# Rattus norvegicus Gpc6 – Glypican 6

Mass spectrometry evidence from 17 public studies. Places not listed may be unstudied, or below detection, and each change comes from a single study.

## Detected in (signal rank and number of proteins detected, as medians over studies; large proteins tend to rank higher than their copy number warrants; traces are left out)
cardiac fibroblasts — rank 590 of 2800 (1 study)
cochlea — rank 1400 of 2000 (1 study)
bone marrow mesenchymal stromal cells — rank 2600 of 7300 (1 study)
cortical neurons — rank 2200 of 4700 (1 study)
astrocytes — rank 2300 of 3700 (1 study)
frontal cortex — rank 3400 of 6700 (1 study)
left atrium — rank 3200 of 5600 (1 study)
right atrium — rank 3400 of 5700 (1 study)
heart primordium — rank 4000 of 7200 (1 study)
cultured neuronal cells — rank 4000 of 6300 (1 study)
heart — rank 4300 of 6500 (2 studies, 4200 to 4400)
primitive heart tube — rank 4600 of 7100 (1 study)
glomerulus — rank 4300 of 6200 (1 study)
hippocampus — rank 5600 of 8500 (2 studies, 4900 to 6200)

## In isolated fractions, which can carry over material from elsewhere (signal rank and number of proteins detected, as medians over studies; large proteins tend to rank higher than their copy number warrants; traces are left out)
L6 myoblasts, membranes — rank 950 of 6200 (1 study)

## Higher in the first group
Tbx18 transduction vs GFP transduction, in neonatal rat ventricular myocytes in culture: 1.9x (n=5)
3D spheroid culture vs 2D monolayer culture, in primary cells from DMBA-induced mammary tumours of female Wistar rats, expanded in culture: quantified only in 3D spheroid (n=5)

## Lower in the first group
1 day of differentiation vs undifferentiated myoblasts, in membrane-enriched fraction of rat L6 myoblast cell line differentiated into myotubes: 1.5x (n=3)
3 days of differentiation vs undifferentiated myoblasts, in membrane-enriched fraction of rat L6 myoblast cell line differentiated into myotubes: 2.8x (n=3)
7-day myotubes vs undifferentiated myoblasts, in membrane-enriched fraction of rat L6 myoblast cell line differentiated into myotubes: 4.5x (n=3)

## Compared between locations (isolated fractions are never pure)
cardiac fibroblasts vs cardiomyocytes, in Rattus norvegicus: 14x higher (n=3)